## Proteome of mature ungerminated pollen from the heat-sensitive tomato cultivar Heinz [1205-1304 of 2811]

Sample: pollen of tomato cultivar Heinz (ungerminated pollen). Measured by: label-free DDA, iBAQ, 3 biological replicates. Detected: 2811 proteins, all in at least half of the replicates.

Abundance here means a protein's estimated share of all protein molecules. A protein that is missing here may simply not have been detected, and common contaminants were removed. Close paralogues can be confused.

| rank | id | accession | name | matched species | share (ppm) | found in |
| --- | --- | --- | --- | --- | --- | --- |
| 1205 | T459_13391 | A0A2G2ZSI5 | Solyc04g081410.3.1 AP complex subunit sigma (AHRD V3.3 *** A0A2G2ZSI5_CAPAN) | Capsicum annuum | 46 | 2/3 |
| 1206 | T459_03761 | A0A1U8F1B9 | Solyc01g049690.5.1 Transcription factor Pur-alpha 1 (AHRD V3.11 *-* tr | Capsicum annuum | 46 | 3/3 |
| 1207 | T459_08181 | A0A1U8G1E9 | Solyc03g122090.3.1 25.3 kDa vesicle transport protein (AHRD V3.3 *** A0A1U8G1E9_CAPAN) | Capsicum annuum | 46 | 2/3 |
| 1208 | CTI12_AA339210 | A0A2U1MUT4 | Solyc05g052200.4.1 Protein kinase family protein with ARM repeat domain-containing protein (AHRD V3.3 *** A0A2U1MUT4_ARTAN) | Artemisia annua | 46 | 3/3 |
| 1209 | CQW23_15793 | A0A2G2WN18 | Solyc06g083380.3.1 Acyl-[acyl-carrier-protein] hydrolase (AHRD V3.3 *** A0A2G2WN18_CAPBA) | Capsicum baccatum | 46 | 3/3 |
| 1210 | Solyc01g103370.3.1smallGTP-bindingprotei | Solyc01g103370.3.1smallGTP-bindingprotei | Solyc01g103370.3.1 small GTP-binding protein B |  | 46 | 2/3 |
| 1211 | Solyc11g042430.2.1Proteinphosphatasemeth | Solyc11g042430.2.1Proteinphosphatasemeth | Solyc11g042430.2.1 Protein phosphatase methylesterase.1 |  | 46 | 3/3 |
| 1212 | A0A2G3BT53 | A0A2G3BT53 | Solyc01g094200.4.1 Malic enzyme (AHRD V3.3 *** A0A2G3BT53_CAPCH) |  | 46 | 2/3 |
| 1213 | LOC107777591 | Q9SP09 | Solyc09g005350.3.1 DnaJ-like protein (AHRD V3.3 *** Q9SP09_TOBAC) | Nicotiana tabacum | 46 | 3/3 |
| 1214 | T459_31776 | A0A1U8E8Q2 | Solyc01g109130.3.1 Proteasome assembly chaperone 2 (AHRD V3.3 *** A0A1U8E8Q2_CAPAN) | Capsicum annuum | 46 | 2/3 |
| 1215 | A0A2G3CDP8 | A0A2G3CDP8 | Solyc04g014570.3.1 Transmembrane 9 superfamily member (AHRD V3.3 *** A0A2G3CDP8_CAPCH) |  | 46 | 3/3 |
| 1216 | BVC80_9093g23 | A0A200PWT6 | Solyc06g076930.2.1 ABC transporter-like (AHRD V3.3 *** A0A200PWT6_9MAGN) | Macleaya cordata | 45 | 3/3 |
| 1217 | L195_g019556 | A0A2K3N074 | Solyc12g009060.2.1 Vacuolar sorting-associated protein 2-like (AHRD V3.3 *** A0A2K3N074_TRIPR) | Trifolium pratense | 45 | 3/3 |
| 1218 | T459_17195 | A0A1U8H381 | Solyc10g007010.1.1 Cytochrome c oxidase copper chaperone (AHRD V3.3 *** A0A1U8H381_CAPAN) | Capsicum annuum | 45 | 3/3 |
| 1219 | T459_12803 | A0A1U8GCK3 | Solyc11g044310.2.1 Proline iminopeptidase (AHRD V3.3 *** A0A1U8GCK3_CAPAN) | Capsicum annuum | 45 | 3/3 |
| 1220 | Solyc01g090990.3.1Vesicle-associatedprot | Solyc01g090990.3.1Vesicle-associatedprot | Solyc01g090990.3.1 Vesicle-associated protein 1.1 |  | 45 | 2/3 |
| 1221 | A0A2G3BW41 | A0A2G3BW41 | Solyc01g110520.3.1 Amidophosphoribosyltransferase (AHRD V3.3 *** A0A2G3BW41_CAPCH) |  | 45 | 3/3 |
| 1222 | Solyc10g078550.4.1glutamatedehydrogenase | Solyc10g078550.4.1glutamatedehydrogenase | Solyc10g078550.4.1 glutamate dehydrogenase |  | 45 | 3/3 |
| 1223 | A0A2I0XGI5 | A0A2I0XGI5 | Solyc05g014560.3.1 3-oxoacyl-[acyl-carrier-protein] reductase, chloroplastic (AHRD V3.3 *** A0A2I0XGI5_9ASPA),Pfam:PF13561 | Dendrobium catenatum | 45 | 2/3 |
| 1224 | Solyc04g071180.3.1COMPLEX.1 | Solyc04g071180.3.1COMPLEX.1 | Solyc04g071180.3.1 COMPLEX.1 |  | 45 | 2/3 |
| 1225 | L195_g005859 | A0A2K3P243 | Solyc06g075340.5.1 Carbamoyl-phosphate synthase large chain-like protein (AHRD V3.11 *** tr | Trifolium pratense | 45 | 3/3 |
| 1226 | CQW23_05542 | A0A2G2XHT7 | Solyc10g008200.4.1 Tyrosine aminotransferase (AHRD V3.3 *** A0A2G2XHT7_CAPBA) | Capsicum baccatum | 45 | 3/3 |
| 1227 | CTI12_AA123520 | A0A2U1PR08 | Solyc03g113790.4.1 Glucose-1-phosphate adenylyltransferase family protein (AHRD V3.3 *** A0A2U1PR08_ARTAN) | Artemisia annua | 45 | 2/3 |
| 1228 | CQW23_08725 | A0A2G2X9W3 | Solyc04g010230.4.1 Pectate lyase (AHRD V3.3 *** A0A2G2X9W3_CAPBA) | Capsicum baccatum | 45 | 3/3 |
| 1229 | Solyc04g008590.3.1Pyruvatedehydrogenase. | Solyc04g008590.3.1Pyruvatedehydrogenase. | Solyc04g008590.3.1 Pyruvate dehydrogenase .1 |  | 45 | 3/3 |
| 1230 | hsp88.1 | O23638 | Solyc07g047790.3.1 Heat shock protein (AHRD V3.3 *** O23638_ARATH) | Arabidopsis thaliana | 45 | 2/3 |
| 1231 | NINV4 | I0CL58 | Solyc06g065210.4.1 Neutral/alkaline invertase (AHRD V3.3 *** I0CL58_MANES) | Manihot esculenta | 45 | 3/3 |
| 1232 | ARALYDRAFT_914306 | D7MDY2 | Solyc08g007800.3.1 SPX domain-containing protein (AHRD V3.3 *** D7MDY2_ARALL) | Arabidopsis lyrata | 45 | 2/3 |
| 1233 | Solyc07g015920.3.1Glucuronoxylan4-O-meth | Solyc07g015920.3.1Glucuronoxylan4-O-meth | Solyc07g015920.3.1 Glucuronoxylan 4-O-methyltransferase.1 |  | 45 | 3/3 |
| 1234 | Os05g0317200 | Q5W6W7 | Solyc07g045290.3.1 Long chain acyl-CoA synthetase (AHRD V3.3 *** Q5W6W7_ORYSJ) | Oryza sativa | 45 | 2/3 |
| 1235 | CQW23_17960 | A0A2G2WFB2 | Solyc07g064250.3.1 Protein disulfide-isomerase 5-4 (AHRD V3.3 *** A0A2G2WFB2_CAPBA) | Capsicum baccatum | 44 | 3/3 |
| 1236 | Solyc06g067920.3.1Cytochrome.1 | Solyc06g067920.3.1Cytochrome.1 | Solyc06g067920.3.1 Cytochrome .1 |  | 44 | 3/3 |
| 1237 | A0A2G3BUF3 | A0A2G3BUF3 | Solyc01g098840.3.1 Mevalonate kinase (AHRD V3.3 *** A0A2G3BUF3_CAPCH) |  | 44 | 2/3 |
| 1238 | T459_17974 | A0A2G2ZD48 | Solyc06g073270.4.1 Golgi apparatus membrane protein TVP23 (AHRD V3.3 *** A0A2G2ZD48_CAPAN) | Capsicum annuum | 44 | 2/3 |
| 1239 | LOC109012902 | A0A2I4H2H1 | Solyc02g014530.4.1 glycerophosphodiester phosphodiesterase GDPDL6-like (AHRD V3.3 *** A0A2I4H2H1_9ROSI) | Juglans regia | 44 | 3/3 |
| 1240 | L195_g013014 | A0A2K3PLY2 | Solyc08g077510.4.1 Poly(U)-specific endoribonuclease-B-like protein (AHRD V3.3 *** A0A2K3PLY2_TRIPR) | Trifolium pratense | 44 | 3/3 |
| 1241 | At5g42320 | A0A1R7T3D6 | Solyc04g082340.3.1 Zn-dependent exopeptidases superfamily protein (AHRD V3.3 *** A0A1R7T3D6_ARATH) | Arabidopsis thaliana | 44 | 2/3 |
| 1242 | Solyc07g005810.3.1Eukaryotictranslationi | Solyc07g005810.3.1Eukaryotictranslationi | Solyc07g005810.3.1 Eukaryotic translation initiation factor isoform 4G.1 |  | 44 | 3/3 |
| 1243 | MP_TR26825_c0_g1_i1_g.79867 | A0A1J3JDK4 | Solyc01g107700.4.1 Kynurenine formamidase (AHRD V3.3 *** A0A1J3JDK4_NOCCA) | Noccaea caerulescens | 44 | 2/3 |
| 1244 | A0A2G3B367 | A0A2G3B367 | Solyc12g044800.3.1 Serine/threonine-protein phosphatase 2A 55 kDa regulatory subunit B (AHRD V3.3 *** A0A2G3B367_CAPCH) |  | 44 | 2/3 |
| 1245 | T459_16220 | A0A1U8GXJ7 | Solyc06g005910.5.1 Tubulin beta chain (AHRD V3.11 *** tr | Capsicum annuum | 44 | 3/3 |
| 1246 | A0A2I4E4T7 | A0A2I4E4T7 | Solyc10g074880.3.1 protein RETICULATA-RELATED 3, chloroplastic-like (AHRD V3.3 *** A0A2I4E4T7_9ROSI) | Juglans regia | 43 | 2/3 |
| 1247 | Os01g0677000 | Q8S198 | Solyc07g021020.4.1 Glyoxal oxidase-like (AHRD V3.3 *** Q8S198_ORYSJ) | Oryza sativa | 43 | 2/3 |
| 1248 | T459_04247 | A0A1U8FF23 | Solyc02g032940.5.1 Aspartic proteinase (AHRD V3.11 *** tr | Capsicum annuum | 43 | 3/3 |
| 1249 | L195_g001904 | A0A2K3NR02 | Solyc08g059750.4.1 P-loop containing nucleoside triphosphate hydrolases superfamily protein (AHRD V3.11 *** tr | Trifolium pratense | 43 | 2/3 |
| 1250 | CQW23_26489 | A0A2G2VNZ2 | Solyc11g065920.2.1 Xanthine dehydrogenase (AHRD V3.3 *** A0A2G2VNZ2_CAPBA) | Capsicum baccatum | 43 | 3/3 |
| 1251 | M569_16554 | S8BUI7 | Solyc11g040380.2.1 Homoserine dehydrogenase (AHRD V3.3 *-* S8BUI7_9LAMI) | Genlisea aurea | 43 | 2/3 |
| 1252 | T459_10070 | A0A1U8FY81 | Solyc03g111340.4.1 Ubiquitin-like modifier-activating enzyme 5 (AHRD V3.3 *** A0A1U8FY81_CAPAN) | Capsicum annuum | 43 | 2/3 |
| 1253 | A0A2G2ZDK5 | A0A2G2ZDK5 | Solyc06g074430.4.1 60S acidic ribosomal protein P2 (AHRD V3.3 *** A0A2G2ZDK5_CAPAN),Pfam:PF00428 | Capsicum annuum | 43 | 3/3 |
| 1254 | Solyc05g018490.3.1hypotheticalprotein(AH | Solyc05g018490.3.1hypotheticalprotein(AH | Solyc05g018490.3.1 hypothetical protein (AHRD V3.3 *** AT2G25670.2) |  | 43 | 3/3 |
| 1255 | L195_g001001 | A0A2K3NNG6 | Solyc12g019300.2.1 Acetolactate synthase small subunit chloroplastic-like (AHRD V3.3 *-* A0A2K3NNG6_TRIPR) | Trifolium pratense | 43 | 2/3 |
| 1256 | A0A2G3AWH4 | A0A2G3AWH4 | Solyc01g103510.4.1 60S ribosomal protein L3 (AHRD V3.3 *** A0A2G3AWH4_CAPCH) |  | 42 | 2/3 |
| 1257 | Solyc01g102800.3.1Histidine--tRNAligase | Solyc01g102800.3.1Histidine--tRNAligase | Solyc01g102800.3.1 Histidine--tRNA ligase, cytoplasmic (AHRD V3.3 *** A0A2G3BUL7_CAPCH) |  | 42 | 2/3 |
| 1258 | Solyc05g056130.4.1Dolichyl-diphosphoolig | Solyc05g056130.4.1Dolichyl-diphosphoolig | Solyc05g056130.4.1 Dolichyl-diphosphooligosaccharide--protein glycosyltransferase subunit.1 |  | 42 | 2/3 |
| 1259 | SNF1 | Q9M726 | Solyc02g067030.5.1 Non-specific serine/threonine protein kinase (AHRD V3.11 *** tr | Solanum lycopersicum | 42 | 3/3 |
| 1260 | T459_33986 | A0A2G2XXF0 | Solyc03g121590.3.1 Protein ROOT HAIR DEFECTIVE 3 homolog (AHRD V3.3 *** A0A2G2XXF0_CAPAN) | Capsicum annuum | 42 | 2/3 |
| 1261 | LOC108998799 | A0A2I4FHA2 | Solyc12g036260.1.1 cation/H(+) antiporter 3-like (AHRD V3.3 *** A0A2I4FHA2_9ROSI) | Juglans regia | 42 | 2/3 |
| 1262 | T459_28446 | A0A1U8EKI6 | Solyc09g007130.3.1 3-methyl-2-oxobutanoate hydroxymethyltransferase (AHRD V3.3 *** A0A1U8EKI6_CAPAN) | Capsicum annuum | 42 | 3/3 |
| 1263 | CTI12_AA267370 | A0A2U1NGQ1 | Solyc12g006500.1.1 Nucleotide-sugar transporter family protein (AHRD V3.3 *** A0A2U1NGQ1_ARTAN) | Artemisia annua | 42 | 3/3 |
| 1264 | L195_g006475 | A0A2K3P3P3 | Solyc01g109360.3.1 Tyrosine-tRNA ligase-like protein (AHRD V3.3 *** A0A2K3P3P3_TRIPR) | Trifolium pratense | 42 | 3/3 |
| 1265 | T459_12547 | A0A1U8GE68 | Solyc10g017810.2.1 ATPase (AHRD V3.3 *** A0A1U8GE68_CAPAN) | Capsicum annuum | 42 | 3/3 |
| 1266 | CFOL_v3_31203 | A0A1Q3D5L0 | Solyc02g062540.3.1 Thioredoxin domain-containing protein (AHRD V3.3 *** A0A1Q3D5L0_CEPFO) | Cephalotus follicularis | 42 | 2/3 |
| 1267 | MPH_11682 | K2QMU3 | Solyc01g103380.5.1 Ras GTPase (AHRD V3.11 *** tr | Macrophomina phaseolina | 42 | 3/3 |
| 1268 | CQW23_18491 | A0A2G2W316 | Solyc08g015680.1.1 Potassium transporter (AHRD V3.3 *** A0A2G2W316_CAPBA) | Capsicum baccatum | 42 | 3/3 |
| 1269 | Solyc05g055450.3.1ProteinBT.1 | Solyc05g055450.3.1ProteinBT.1 | Solyc05g055450.3.1 Protein BT.1 |  | 42 | 3/3 |
| 1270 | CTI12_AA180160 | A0A2U1P8W2 | Solyc12g042500.2.1 Gibberellin-regulated family protein (AHRD V3.3 *** A0A2U1P8W2_ARTAN) | Artemisia annua | 41 | 2/3 |
| 1271 | Q941H8 | Q941H8 | Solyc02g088790.3.1 RNA-binding protein (AHRD V3.3 *-* Q941H8_SOLTU) | Solanum lycopersicum | 41 | 2/3 |
| 1272 | LOC108981747 | A0A2I4DN11 | Solyc10g080440.2.1 TBCC domain-containing protein 1-like (AHRD V3.3 *** A0A2I4DN11_9ROSI) | Juglans regia | 41 | 3/3 |
| 1273 | Solyc12g011270.2.1ethylene-responsiveelo | Solyc12g011270.2.1ethylene-responsiveelo | Solyc12g011270.2.1 ethylene-responsive elongation factor EF-Ts precursor |  | 41 | 3/3 |
| 1274 | StG6PDH | Q8H9C8 | Solyc05g015950.3.1 Glucose-6-phosphate 1-dehydrogenase (AHRD V3.3 *** Q8H9C8_SOLTU) | Solanum lycopersicum | 41 | 3/3 |
| 1275 | A0A1U8E220 | A0A1U8E220 | Solyc01g008290.3.1 Dihydroorotate dehydrogenase (quinone), mitochondrial (AHRD V3.3 *** A0A1U8E220_CAPAN) | Capsicum annuum | 41 | 2/3 |
| 1276 | Solyc09g091750.3.126Sproteasomenon-ATPas | Solyc09g091750.3.126Sproteasomenon-ATPas | Solyc09g091750.3.1 26S proteasome non-ATPase regulatory subunit.1 |  | 41 | 3/3 |
| 1277 | CDPK | Q43676 | Solyc10g074570.2.1 Calcium dependent protein kinase (AHRD V3.3 *** Q43676_VIGRR) | Vigna radiata | 41 | 3/3 |
| 1278 | Solyc05g054110.3.1RhoGDP-dissociationinh | Solyc05g054110.3.1RhoGDP-dissociationinh | Solyc05g054110.3.1 Rho GDP-dissociation inhibitor.1 |  | 41 | 2/3 |
| 1279 | Solyc02g065300.1.1Leucine--tRNAligase | Solyc02g065300.1.1Leucine--tRNAligase | Solyc02g065300.1.1 Leucine--tRNA ligase, cytoplasmic (AHRD V3.3 *** A0A2G3D329_CAPCH) |  | 41 | 3/3 |
| 1280 | Solyc07g064590.3.1inducibleplastid-lipid | Solyc07g064590.3.1inducibleplastid-lipid | Solyc07g064590.3.1 inducible plastid-lipid associated protein |  | 41 | 3/3 |
| 1281 | KFL_004110070 | A0A1Y1IJD1 | Solyc03g005300.3.1 ADP-ribosylation factor (AHRD V3.3 *** A0A1Y1IJD1_KLENI) | Klebsormidium nitens | 41 | 2/3 |
| 1282 | CTI12_AA157070 | A0A2U1PF89 | Solyc05g056060.5.1 Ubiquitin-like superfamily protein (AHRD V3.11 *** tr | Artemisia annua | 41 | 2/3 |
| 1283 | A0A2G3CWU0 | A0A2G3CWU0 | Solyc03g007810.3.1 Pyruvate kinase (AHRD V3.3 *** A0A2G3CWU0_CAPCH) |  | 41 | 2/3 |
| 1284 | CTI12_AA226010 | A0A2U1NUR8 | Solyc01g095050.3.1 cAMP-regulated phosphoprotein 19-related protein (AHRD V3.3 *** A0A2U1NUR8_ARTAN) | Artemisia annua | 41 | 3/3 |
| 1285 | T459_08617 | A0A2G2ZX29 | Solyc12g017830.3.1 Brefeldin A-inhibited guanine nucleotide-exchange protein 5 (AHRD V3.3 *** A0A2G2ZX29_CAPAN) | Capsicum annuum | 41 | 3/3 |
| 1286 | A0A2G3D5W1 | A0A2G3D5W1 | Solyc02g079060.3.1 Eukaryotic translation initiation factor 3 subunit J (AHRD V3.3 *** A0A2G3D5W1_CAPCH) |  | 41 | 3/3 |
| 1287 | A0A2G3AYA8 | A0A2G3AYA8 | Solyc01g008370.4.1 26S proteasome non-ATPase regulatory subunit 7 (AHRD V3.11 *** tr |  | 40 | 2/3 |
| 1288 | Solyc09g018450.3.1Ubiquitinactivatingenz | Solyc09g018450.3.1Ubiquitinactivatingenz | Solyc09g018450.3.1 Ubiquitin activating enzyme .1 |  | 40 | 3/3 |
| 1289 | T459_25988 | A0A1U8F8S3 | Solyc07g014660.3.1 Dirigent protein 17 (AHRD V3.3 *** A0A1U8F8S3_CAPAN) | Capsicum annuum | 40 | 2/3 |
| 1290 | T459_01148 | A0A1U8GXM8 | Solyc08g074790.3.1 Eukaryotic translation initiation factor 3 subunit G (AHRD V3.3 *** A0A1U8GXM8_CAPAN) | Capsicum annuum | 40 | 3/3 |
| 1291 | A0A2G3BVX6 | A0A2G3BVX6 | Solyc01g109890.3.1 Chaperone protein dnaJ 10 (AHRD V3.3 *** A0A2G3BVX6_CAPCH) |  | 40 | 3/3 |
| 1292 | L195_g002444 | A0A2K3NSH6 | Solyc08g077290.1.1 DnaJ subfamily c member 2-like protein (AHRD V3.3 *** A0A2K3NSH6_TRIPR) | Trifolium pratense | 40 | 3/3 |
| 1293 | CQW23_03879 | A0A2G2XD18 | Solyc02g067880.3.1 Uridine kinase (AHRD V3.3 *** A0A2G2XD18_CAPBA) | Capsicum baccatum | 40 | 3/3 |
| 1294 | Solyc01g080930.4.13-hydroxyisobutyryl-Co | Solyc01g080930.4.13-hydroxyisobutyryl-Co | Solyc01g080930.4.1 3-hydroxyisobutyryl-CoA hydrolase.1 |  | 40 | 2/3 |
| 1295 | A0A2G3BTP9 | A0A2G3BTP9 | Solyc01g096830.3.1 Cation-transporting ATPase (AHRD V3.3 *** A0A2G3BTP9_CAPCH) |  | 40 | 3/3 |
| 1296 | CTI12_AA130200 | A0A2U1NRE5 | Solyc01g110300.4.1 SH3 domain-containing protein (AHRD V3.3 *** A0A2U1NRE5_ARTAN) | Artemisia annua | 40 | 3/3 |
| 1297 | T459_27191 | A0A2G2YD89 | Solyc05g012540.5.1 Heparanase-like protein 2 (AHRD V3.11 *** tr | Capsicum annuum | 40 | 3/3 |
| 1298 | A0A2G3D1D6 | A0A2G3D1D6 | Solyc03g123610.4.1 Alanine aminotransferase 2 (AHRD V3.3 *** A0A2G3D1D6_CAPCH) |  | 40 | 2/3 |
| 1299 | Solyc04g080190.3.1Outerenvelopeporeprote | Solyc04g080190.3.1Outerenvelopeporeprote | Solyc04g080190.3.1 Outer envelope pore protein 24, chloroplastic (AHRD V3.3 *** A0A2G3AX36_CAPCH) |  | 40 | 2/3 |
| 1300 | Solyc05g008010.3.160SribosomalproteinL.1 | Solyc05g008010.3.160SribosomalproteinL.1 | Solyc05g008010.3.1 60S ribosomal protein L.1 |  | 40 | 2/3 |
| 1301 | LOC109014081 | A0A2I4H718 | Solyc03g083970.3.1 BAG family molecular chaperone regulator 7-like (AHRD V3.3 *** A0A2I4H718_9ROSI) | Juglans regia | 40 | 3/3 |
| 1302 | CQW23_27720 | A0A2G2VEI1 | Solyc12g017310.3.1 Defective in cullin neddylation protein (AHRD V3.3 *** A0A2G2VEI1_CAPBA) | Capsicum baccatum | 40 | 2/3 |
| 1303 | L195_g032531 | A0A2K3LDF0 | Solyc12g011370.3.1 Cationic amino acid transporter (AHRD V3.3 *** A0A2K3LDF0_TRIPR) | Trifolium pratense | 40 | 3/3 |
| 1304 | L195_g017617 | A0A2K3MUD0 | Solyc02g070670.4.1 Urease accessory protein UreG-like (AHRD V3.3 *** A0A2K3MUD0_TRIPR) | Trifolium pratense | 39 | 2/3 |